**C4B63_2g85 Autophagy-related protein 24 in Trypanosoma cruzi**

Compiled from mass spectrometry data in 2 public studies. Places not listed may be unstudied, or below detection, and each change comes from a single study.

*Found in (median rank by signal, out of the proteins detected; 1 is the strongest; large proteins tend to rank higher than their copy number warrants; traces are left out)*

  cultured cells (Trypanosoma cruzi with Rattus norvegicus) | #620 of 3100 (1 study)
  cultured cells | #1100 of 3200 (1 study)
  trypomastigotes | #1100 of 2300 (1 study)

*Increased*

  amastigotes vs epimastigotes [Trypanosoma cruzi Sylvio X10 amastigotes purified from infected H9-C2 cardiomyocyte cultures vs Trypanosoma cruzi Sylvio X10 epimastigotes from axenic culture]: 1.9× (n=4)

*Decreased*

  cell-derived trypomastigotes vs epimastigotes [Trypanosoma cruzi Sylvio X10 cell culture-derived trypomastigotes from infected H9-C2 cardiomyocyte cultures vs Trypanosoma cruzi Sylvio X10 epimastigotes from axenic culture]: 1.4× (n=4)